## Tyrosine phosphorylation changes in human TMD8 cells after 15 minutes of selective CSK inhibition

CSK phosphorylates the C-terminal tyrosine of Src-family kinases (SRC Y530, LYN Y508, HCK Y522), which locks them in an inactive state. TMD8 lymphoma cells expressing a CSK T266G mutant, which the bulky analog 3-IB-PP1 can inhibit selectively, were treated with 1 µM 3-IB-PP1 or DMSO for 15 minutes. Phosphotyrosine peptides were enriched with an antibody and compared by SILAC.

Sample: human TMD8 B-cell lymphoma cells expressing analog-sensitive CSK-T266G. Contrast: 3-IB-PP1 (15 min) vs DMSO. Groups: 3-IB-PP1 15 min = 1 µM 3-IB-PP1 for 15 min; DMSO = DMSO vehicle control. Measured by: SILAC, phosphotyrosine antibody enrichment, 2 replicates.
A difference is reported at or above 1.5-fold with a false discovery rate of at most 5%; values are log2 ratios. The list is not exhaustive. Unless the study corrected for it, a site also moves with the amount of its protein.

Of 605 tyrosine phosphorylation sites tested, 148 were higher and 68 lower in “3-IB-PP1 15 min” than in “DMSO”.

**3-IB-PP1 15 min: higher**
  HGS Y286 Hepatocyte growth factor-regulated tyrosine kinase substrate [O14964]; +4.4, 2/2 agree
  ITSN2 Y665 Intersectin-2 [Q9NZM3]; +4.1, 2/2 agree
  MAP4K5 Y31 Mitogen-activated protein kinase kinase kinase kinase 5 [Q9Y4K4]; +3.8, 2/2 agree
  HGS Y334 Hepatocyte growth factor-regulated tyrosine kinase substrate [O14964]; +3.6, 2/2 agree
  STAM2 Y192 Signal transducing adapter molecule 2 [O75886]; +3.6, 2/2 agree
  SIT1 Y95 Signaling threshold-regulating transmembrane adapter 1 [Q9Y3P8]; +3.4, 2/2 agree
  SLAMF6 Y274 SLAM family member 6 [Q96DU3]; +3.1, 2/2 agree
  STAM2 Y374 Signal transducing adapter molecule 2 [O75886]; +3.1, 2/2 agree
  LYN Y32 Tyrosine-protein kinase Lyn [P07948]; +3.1, 2/2 agree
  ITSN2 Y553 Intersectin-2 [Q9NZM3]; +3.0, 2/2 agree
  LYN Y460 Tyrosine-protein kinase Lyn [P07948]; +2.9, 2/2 agree
  DOK1 Y315 Docking protein 1 [Q99704]; +2.9, 2/2 agree
  CSK Y18 Tyrosine-protein kinase CSK [P41240]; +2.9, 2/2 agree
  DOK1 Y449 Docking protein 1 [Q99704]; +2.9, 2/2 agree
  SIT1 Y148 Signaling threshold-regulating transmembrane adapter 1 [Q9Y3P8]; +2.8, 2/2 agree
  CBL Y141 E3 ubiquitin-protein ligase CBL [P22681]; +2.8, 2/2 agree
  TOM1L2 Y404 TOM1-like protein 2 [Q6ZVM7]; +2.8, 2/2 agree
  PSTPIP2 Y267 Proline-serine-threonine phosphatase-interacting protein 2 [Q9H939]; +2.7, 2/2 agree
  DOK1 Y337 Docking protein 1 [Q99704]; +2.7, 2/2 agree
  DOK3 Y381 Docking protein 3 [Q7L591]; +2.6, 2/2 agree
  DOK3 Y432 Docking protein 3 [Q7L591]; +2.6, 2/2 agree
  SIRPA Y496 Tyrosine-protein phosphatase non-receptor type substrate 1 [P78324]; +2.6, 2/2 agree
  TOM1 Y386 Target of Myb1 membrane trafficking protein [O60784]; +2.5, 2/2 agree
  PRAG1 Y132 Inactive tyrosine-protein kinase PRAG1 [Q86YV5]; +2.5, 2/2 agree
  DOK1 Y409 Docking protein 1 [Q99704]; +2.5, 2/2 agree
  PTPN6 Y64 Tyrosine-protein phosphatase non-receptor type 6 [P29350]; +2.5, 2/2 agree
  PEAK1 Y635 Inactive tyrosine-protein kinase PEAK1 [Q9H792]; +2.5, 2/2 agree
  CD22 Y842 B-cell receptor CD22 [P20273]; +2.4, 2/2 agree
  DOK1 Y296 Docking protein 1 [Q99704]; +2.4, 2/2 agree
  CSK Y184 Tyrosine-protein kinase CSK [P41240]; +2.3, 2/2 agree
  PTPN18 Y389 Tyrosine-protein phosphatase non-receptor type 18 [Q99952]; +2.3, 2/2 agree
  PRAG1 Y197 Inactive tyrosine-protein kinase PRAG1 [Q86YV5]; +2.3, 2/2 agree
  STAM Y384 Signal transducing adapter molecule 1 [Q92783]; +2.3, 2/2 agree
  HVCN1 Y35 Voltage-gated hydrogen channel 1 [Q96D96]; +2.2, 2/2 agree
  LAPTM5 Y239 Lysosomal-associated transmembrane protein 5 [Q13571]; +2.2, 2/2 agree
  SH2D2A Y216 SH2 domain-containing protein 2A [Q9NP31]; +2.2, 2/2 agree
  CBLB Y889 E3 ubiquitin-protein ligase CBL-B [Q13191]; +2.2, 2/2 agree
  SHC1 Y427 SHC-transforming protein 1 [P29353]; +2.2, 2/2 agree
  CD22 Y796 B-cell receptor CD22 [P20273]; +2.1, 2/2 agree
  DOK3 Y208 Docking protein 3 [Q7L591]; +2.1, 2/2 agree
  SIT1 Y127 Signaling threshold-regulating transmembrane adapter 1 [Q9Y3P8]; +2.1, 2/2 agree
  PRAG1 Y489 Inactive tyrosine-protein kinase PRAG1 [Q86YV5]; +2.1, 2/2 agree
  DOK1 Y341 Docking protein 1 [Q99704]; +2.1, 2/2 agree
  CD79A Y210 B-cell antigen receptor complex-associated protein alpha chain [P11912]; +2.1, 2/2 agree
  RASA1 Y460 Ras GTPase-activating protein 1 [P20936]; +2.1, 2/2 agree
  THEMIS2 Y605 Protein THEMIS2 [Q5TEJ8]; +2.0, 2/2 agree
  FCMR Y315 Immunoglobulin mu Fc receptor [O60667]; +2.0, 2/2 agree
  CRK Y251 Adapter molecule crk [P46108]; +1.9, 2/2 agree
  LMBRD1 Y232 Lysosomal cobalamin transport escort protein LMBD1 [Q9NUN5]; +1.9, 2/2 agree
  DOK1 Y377 Docking protein 1 [Q99704]; +1.9, 2/2 agree
  STAM Y198 Signal transducing adapter molecule 1 [Q92783]; +1.8, 2/2 agree
  HCK Y51 Tyrosine-protein kinase HCK [P08631]; +1.8, 2/2 agree
  PAG1 Y387 Phosphoprotein associated with glycosphingolipid-enriched microdomains 1 [Q9NWQ8]; +1.8, 2/2 agree
  CD84 Y341 SLAM family member 5 [Q9UIB8]; +1.8, 2/2 agree
  PRAG1 Y864 Inactive tyrosine-protein kinase PRAG1 [Q86YV5]; +1.8, 2/2 agree
  GOLGA3 Y329 Golgin subfamily A member 3 [Q08378]; +1.8, 2/2 agree
  CRKL Y251 Crk-like protein [P46109]; +1.7, 2/2 agree
  LILRB1 Y533 Leukocyte immunoglobulin-like receptor subfamily B member 1 [Q8NHL6]; +1.7, 2/2 agree
  FCRL5 Y954 Fc receptor-like protein 5 [Q96RD9]; +1.7, 2/2 agree
  FAF2 Y79 FAS-associated factor 2 [Q96CS3]; +1.6, 2/2 agree
  PTPN22 Y499 Tyrosine-protein phosphatase non-receptor type 22 [Q9Y2R2]; +1.6, 2/2 agree
  DOK1 Y398 Docking protein 1 [Q99704]; +1.6, 2/2 agree
  GOLGA5 Y54 Golgin subfamily A member 5 [Q8TBA6]; +1.6, 2/2 agree
  CRKL Y132 Crk-like protein [P46109]; +1.5, 2/2 agree
  FCRL5 Y924 Fc receptor-like protein 5 [Q96RD9]; +1.5, 2/2 agree
  SEC16A Y489 Protein transport protein Sec16A [O15027]; +1.5, 2/2 agree
  GAPT Y93 Protein GAPT [Q8N292]; +1.5, 2/2 agree
  INPP5D Y915 Phosphatidylinositol 3,4,5-trisphosphate 5-phosphatase 1 [Q92835]; +1.5, 2/2 agree
  SCAMP3 Y35 Secretory carrier-associated membrane protein 3 [O14828]; +1.4, 2/2 agree
  SLAMF1 Y281 Signaling lymphocytic activation molecule [Q13291]; +1.4, 2/2 agree
  TPRA1 Y312 Transmembrane protein adipocyte-associated 1 [Q86W33]; +1.4, 2/2 agree
  LAT2 Y58 Linker for activation of T-cells family member 2 [Q9GZY6]; +1.4, 2/2 agree
  SIGLEC10 Y641 Sialic acid-binding Ig-like lectin 10 [Q96LC7]; +1.4, 2/2 agree
  CBL/CBLB Y371 E3 ubiquitin-protein ligase CBL [P22681]; +1.4, 2/2 agree
  SYNGR2 Y6 Synaptogyrin-2 [O43760]; +1.3, 2/2 agree
  DAPP1 Y139 Dual adapter for phosphotyrosine and 3-phosphotyrosine and 3-phosphoinositide [Q9UN19]; +1.3, 2/2 agree
  STX12 Y3 Syntaxin-12 [Q86Y82]; +1.3, 2/2 agree
  DOK1 Y362 Docking protein 1 [Q99704]; +1.3, 2/2 agree
  ARAP2 Y473 Arf-GAP with Rho-GAP domain, ANK repeat and PH domain-containing protein 2 [Q8WZ64]; +1.3, 2/2 agree
  WAS Y212 Actin nucleation-promoting factor WAS [P42768]; +1.3, 2/2 agree
  PTPN11 Y542 Tyrosine-protein phosphatase non-receptor type 11 [Q06124]; +1.2, 2/2 agree
  AGTRAP Y133 Type-1 angiotensin II receptor-associated protein [Q6RW13]; +1.2, 2/2 agree
  HCK Y330 Tyrosine-protein kinase HCK [P08631]; +1.2, 2/2 agree
  FCHSD2 Y677 F-BAR and double SH3 domains protein 2 [O94868]; +1.2, 2/2 agree
  LILRB1 Y562 Leukocyte immunoglobulin-like receptor subfamily B member 1 [Q8NHL6]; +1.2, 2/2 agree
  DOK3 Y398 Docking protein 3 [Q7L591]; +1.2, 2/2 agree
  GIT2 Y484 ARF GTPase-activating protein GIT2 [Q14161]; +1.2, 2/2 agree
  SPTAN1 Y1176 Spectrin alpha chain, non-erythrocytic 1 [Q13813]; +1.2, 2/2 agree
  SYK Y296 Tyrosine-protein kinase SYK [P43405]; +1.2, 2/2 agree
  SLC39A3 Y147 Zinc transporter ZIP3 [Q9BRY0]; +1.2, 2/2 agree
  SCAMP3 Y83 Secretory carrier-associated membrane protein 3 [O14828]; +1.1, 2/2 agree
  FCRL4 Y463 Fc receptor-like protein 4 [Q96PJ5]; +1.1, 2/2 agree
  CDV3 Y244 Protein CDV3 homolog [Q9UKY7]; +1.1, 2/2 agree
  JAML Y339 Junctional adhesion molecule-like [Q86YT9]; +1.1, 2/2 agree
  SEC16A Y991 Protein transport protein Sec16A [O15027]; +1.1, 2/2 agree
  SLAMF7 Y304 SLAM family member 7 [Q9NQ25]; +1.1, 2/2 agree
  FCRL2 Y502 Fc receptor-like protein 2 [Q96LA5]; +1.1, 2/2 agree
  SH2D2A Y280 SH2 domain-containing protein 2A [Q9NP31]; +1.1, 2/2 agree
  PEAK1 Y641 Inactive tyrosine-protein kinase PEAK1 [Q9H792]; +1.1, 2/2 agree
  SLAMF6 Y285 SLAM family member 6 [Q96DU3]; +1.1, 2/2 agree
  LY9 Y626 T-lymphocyte surface antigen Ly-9 [Q9HBG7]; +1.1, 2/2 agree
  RAB7A Y183 Ras-related protein Rab-7a [P51149]; +1.1, 2/2 agree
  TLN1 Y436 Talin-1 [Q9Y490]; +1.1, 2/2 agree
  SIT1 Y90 Signaling threshold-regulating transmembrane adapter 1 [Q9Y3P8]; +1.0, 2/2 agree
  SYNRG Y514 Synergin gamma [Q9UMZ2]; +1.0, 2/2 agree
  PTPN1 Y46 Tyrosine-protein phosphatase non-receptor type 1 [P18031]; +1.0, 2/2 agree
  IVNS1ABP Y474 Influenza virus NS1A-binding protein [Q9Y6Y0]; +1.0, 2/2 agree
  PTTG1IP Y174 Pituitary tumor-transforming gene 1 protein-interacting protein [P53801]; +1.0, 2/2 agree
  IFNGR1 Y304 Interferon gamma receptor 1 [P15260]; +1.0, 2/2 agree
  PDXDC1 Y677 Pyridoxal-dependent decarboxylase domain-containing protein 1 [Q6P996]; +1.0, 2/2 agree
  FCRL3 Y692 Fc receptor-like protein 3 [Q96P31]; +1.0, 2/2 agree
  PTPN6 Y564 Tyrosine-protein phosphatase non-receptor type 6 [P29350]; +1.0, 2/2 agree
  INPPL1 Y1162 Phosphatidylinositol 3,4,5-trisphosphate 5-phosphatase 2 [O15357]; +1.0, 2/2 agree
  PRKCD Y334 Protein kinase C delta type [Q05655]; +0.9, 2/2 agree
  TAGLN2 Y192 Transgelin-2 [P37802]; +0.9, 2/2 agree
  LILRB4 Y360 Leukocyte immunoglobulin-like receptor subfamily B member 4 [Q8NHJ6]; +0.9, 2/2 agree
  SLAMF6 Y309 SLAM family member 6 [Q96DU3]; +0.9, 2/2 agree
  NIPA2 Y328 Magnesium transporter NIPA2 [Q8N8Q9]; +0.9, 2/2 agree
  CD84 Y316 SLAM family member 5 [Q9UIB8]; +0.9, 2/2 agree
  PRRC2C Y17 Protein PRRC2C [Q9Y520]; +0.9, 2/2 agree
  MAP1B Y1062 Microtubule-associated protein 1B [P46821]; +0.8, 2/2 agree
  SLC35B3 Y382 Adenosine 3'-phospho 5'-phosphosulfate transporter 2 [Q9H1N7]; +0.8, 2/2 agree
  CD19 Y508 B-lymphocyte antigen CD19 [P15391]; +0.8, 2/2 agree
  HCK Y226 Tyrosine-protein kinase HCK [P08631]; +0.8, 2/2 agree
  RPL3 Y323 Large ribosomal subunit protein uL3 [P39023]; +0.8, 2/2 agree
  SYK Y525 Tyrosine-protein kinase SYK [P43405]; +0.8, 2/2 agree
  PRRC2B Y1693 Protein PRRC2B [Q5JSZ5]; +0.8, 2/2 agree
  FCRL3 Y722 Fc receptor-like protein 3 [Q96P31]; +0.8, 2/2 agree
  ARAP2 Y415 Arf-GAP with Rho-GAP domain, ANK repeat and PH domain-containing protein 2 [Q8WZ64]; +0.7, 2/2 agree
  DNMBP Y430 Dynamin-binding protein [Q6XZF7]; +0.7, 2/2 agree
  LIME1 Y200 Lck-interacting transmembrane adapter 1 [Q9H400]; +0.7, 2/2 agree
  INPP5D Y1022 Phosphatidylinositol 3,4,5-trisphosphate 5-phosphatase 1 [Q92835]; +0.7, 2/2 agree
  SIGLEC10 Y667 Sialic acid-binding Ig-like lectin 10 [Q96LC7]; +0.7, 2/2 agree
  LIME1 Y254 Lck-interacting transmembrane adapter 1 [Q9H400]; +0.7, 2/2 agree
  ANXA2 Y238 Annexin A2 [P07355]; +0.7, 2/2 agree
  LIME1 Y167 Lck-interacting transmembrane adapter 1 [Q9H400]; +0.7, 2/2 agree
  HCLS1 Y103 Hematopoietic lineage cell-specific protein [P14317]; +0.7, 2/2 agree
  LAMTOR1 Y40 Ragulator complex protein LAMTOR1 [Q6IAA8]; +0.7, 2/2 agree
  HCLS1 Y198 Hematopoietic lineage cell-specific protein [P14317]; +0.7, 2/2 agree
  SIGLEC10 Y691 Sialic acid-binding Ig-like lectin 10 [Q96LC7]; +0.7, 2/2 agree
  SIGLEC6 Y446 Sialic acid-binding Ig-like lectin 6 [O43699]; +0.6, 2/2 agree
  LAT2 Y136 Linker for activation of T-cells family member 2 [Q9GZY6]; +0.6, 2/2 agree
  TNK2 Y827 Activated CDC42 kinase 1 [Q07912]; +0.6, 2/2 agree
  GIT1 Y545 ARF GTPase-activating protein GIT1 [Q9Y2X7]; +0.6, 2/2 agree
  PDLIM1 Y151 PDZ and LIM domain protein 1 [O00151]; +0.6, 2/2 agree
  LPXN Y22 Leupaxin [O60711]; +0.6, 2/2 agree
  CD2AP Y88 CD2-associated protein [Q9Y5K6]; +0.6, 2/2 agree
  PIK3AP1 Y570 Phosphoinositide 3-kinase adapter protein 1 [Q6ZUJ8]; +0.6, 2/2 agree

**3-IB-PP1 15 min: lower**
  SRC Y530 Proto-oncogene tyrosine-protein kinase Src [P12931]; -1.7, 2/2 agree
  ANXA2 Y30 Annexin A2 [P07355]; -1.6, 2/2 agree
  ABCF1 Y416 ATP-binding cassette sub-family F member 1 [Q8NE71]; -1.5, 2/2 agree
  LYN Y508 Tyrosine-protein kinase Lyn [P07948]; -1.4, 2/2 agree
  HCK Y522 Tyrosine-protein kinase HCK [P08631]; -1.4, 2/2 agree
  NFYA Y266 Nuclear transcription factor Y subunit alpha [P23511]; -1.4, 2/2 agree
  ATIC Y104 Bifunctional purine biosynthesis protein ATIC [P31939]; -1.3, 2/2 agree
  MAPK3 Y204 Mitogen-activated protein kinase 3 [P27361]; -1.2, 2/2 agree
  CFL1 Y68 Cofilin-1 [P23528]; -1.2, 2/2 agree
  ABL1 Y393 Tyrosine-protein kinase ABL1 [P00519]; -1.2, 2/2 agree
  MAPK1 Y187 Mitogen-activated protein kinase 1 [P28482]; -1.2, 2/2 agree
  PDHA1 Y301 Pyruvate dehydrogenase E1 component subunit alpha, somatic form, mitochondrial [P08559]; -1.1, 2/2 agree
  MX1 Y129 Interferon-induced GTP-binding protein Mx1 [P20591]; -1.1, 2/2 agree
  CD37 Y274 Leukocyte antigen CD37 [P11049]; -1.0, 2/2 agree
  ACTN4 Y212 Alpha-actinin-4 [O43707]; -1.0, 2/2 agree
  SYK Y131 Tyrosine-protein kinase SYK [P43405]; -1.0, 2/2 agree
  PPP1CB Y306 Serine/threonine-protein phosphatase PP1-beta catalytic subunit [P62140]; -1.0, 2/2 agree
  TMEM192 Y213 Transmembrane protein 192 [Q8IY95]; -1.0, 2/2 agree
  HNRNPF Y210 Heterogeneous nuclear ribonucleoprotein F [P52597]; -1.0, 2/2 agree
  TIMMDC1 Y113 Complex I assembly factor TIMMDC1, mitochondrial [Q9NPL8]; -0.9, 2/2 agree
  RFTN1 Y20 Raftlin [Q14699]; -0.9, 2/2 agree
  PIK3R1 Y467 Phosphatidylinositol 3-kinase regulatory subunit alpha [P27986]; -0.9, 2/2 agree
  RABGAP1L Y455 Rab GTPase-activating protein 1-like [Q5R372]; -0.8, 2/2 agree
  EEF2 Y760 Elongation factor 2 [P13639]; -0.8, 2/2 agree
  NEDD9 Y317 Enhancer of filamentation 1 [Q14511]; -0.8, 2/2 agree
  ANXA5 Y94 Annexin A5 [P08758]; -0.7, 2/2 agree
  PRKCD Y374 Protein kinase C delta type [Q05655]; -0.7, 2/2 agree
  LCP1 Y598 Plastin-2 [P13796]; -0.7, 2/2 agree
  ALDOA Y5 Fructose-bisphosphate aldolase A [P04075]; -0.7, 2/2 agree
  TPM4 Y126 Tropomyosin alpha-4 chain [P67936]; -0.7, 2/2 agree
  GAB2 Y476 GRB2-associated-binding protein 2 [Q9UQC2]; -0.7, 2/2 agree
  ALDH16A1 Y482 Aldehyde dehydrogenase family 16 member A1 [Q8IZ83]; -0.7, 2/2 agree
  PGK1 Y196 Phosphoglycerate kinase 1 [P00558]; -0.7, 2/2 agree
  TENT4A Y589 Terminal nucleotidyltransferase 4A [Q5XG87]; -0.7, 2/2 agree
  PIK3CD Y524 Phosphatidylinositol 4,5-bisphosphate 3-kinase catalytic subunit delta isoform [O00329]; -0.7, 2/2 agree
  MAPK14 Y182 Mitogen-activated protein kinase 14 [Q16539]; -0.7, 2/2 agree
  MTMR10 Y708 Myotubularin-related protein 10 [Q9NXD2]; -0.7, 2/2 agree
  PKM Y105 Pyruvate kinase PKM [P14618]; -0.7, 2/2 agree
  ELP3 Y202 Elongator complex protein 3 [Q9H9T3]; -0.7, 2/2 agree
  IKZF3 Y96 Zinc finger protein Aiolos [Q9UKT9]; -0.7, 2/2 agree
  DOCK11 Y1223 Dedicator of cytokinesis protein 11 [Q5JSL3]; -0.7, 2/2 agree
  PLEKHG1 Y1042 Pleckstrin homology domain-containing family G member 1 [Q9ULL1]; -0.7, 2/2 agree
  RPL27 Y49 Large ribosomal subunit protein eL27 [P61353]; -0.7, 2/2 agree
  LARP1 Y396 La-related protein 1 [Q6PKG0]; -0.7, 2/2 agree
  TUBA1B/TUBA4A/TUBA1A Y282 Tubulin alpha-1B chain [P68363]; -0.7, 2/2 agree
  PLCG2 Y680 1-phosphatidylinositol 4,5-bisphosphate phosphodiesterase gamma-2 [P16885]; -0.7, 2/2 agree
  SRP14 Y27 Signal recognition particle 14 kDa protein [P37108]; -0.7, 2/2 agree
  MAPK12 Y185 Mitogen-activated protein kinase 12 [P53778]; -0.7, 2/2 agree
  FKBP4 Y411 Peptidyl-prolyl cis-trans isomerase FKBP4 [Q02790]; -0.7, 2/2 agree
  RPSA Y139 Small ribosomal subunit protein uS2 [P08865]; -0.7, 2/2 agree
  PTK2B Y579 Protein-tyrosine kinase 2-beta [Q14289]; -0.7, 2/2 agree
  G6PD Y401 Glucose-6-phosphate 1-dehydrogenase [P11413]; -0.7, 2/2 agree
  PIK3R1 Y452 Phosphatidylinositol 3-kinase regulatory subunit alpha [P27986]; -0.6, 2/2 agree
  LAS1L Y536 Ribosomal biogenesis protein LAS1L [Q9Y4W2]; -0.6, 2/2 agree
  ACTR3 Y16 Actin-related protein 3 [P61158]; -0.6, 2/2 agree
  GOT2 Y96 Aspartate aminotransferase, mitochondrial [P00505]; -0.6, 2/2 agree
  GYS1 Y405 Glycogen [starch] synthase, muscle [P13807]; -0.6, 2/2 agree
  RPS2 Y133 Small ribosomal subunit protein uS5 [P15880]; -0.6, 2/2 agree
  HSP90AB1 Y596 Heat shock protein HSP 90-beta [P08238]; -0.6, 2/2 agree
  ARHGAP35 Y1087 Rho GTPase-activating protein 35 [Q9NRY4]; -0.6, 2/2 agree
  EEF1A1 Y86 Elongation factor 1-alpha 1 [P68104]; -0.6, 2/2 agree
  HSP90AA1/HSP90AB1/HSP90AB4P Y197 Heat shock protein HSP 90-alpha [P07900]; -0.6, 2/2 agree
  PPA1 Y193 Inorganic pyrophosphatase [Q15181]; -0.6, 2/2 agree
  DDX3X/DDX3Y Y266 ATP-dependent RNA helicase DDX3X [O00571]; -0.6, 2/2 agree
  AP1B1 Y136 AP-1 complex subunit beta-1 [Q10567]; -0.6, 2/2 agree
  EEF1A1 Y141 Elongation factor 1-alpha 1 [P68104]; -0.6, 2/2 agree
  CDK2 Y15 Cyclin-dependent kinase 2 [P24941]; -0.6, 2/2 agree
  TXNRD1 Y281 Thioredoxin reductase 1, cytoplasmic [Q16881]; -0.6, 2/2 agree

The direct CSK target sites SRC Y530, LYN Y508 and HCK Y522 all fall, which confirms that CSK was inhibited. Many rises fall on B-cell inhibitory and adapter proteins (DOK1, DOK3, SIT1, CD22, PTPN6, PTPN22, SIRPA) and on the endosomal sorting proteins HGS and STAM2.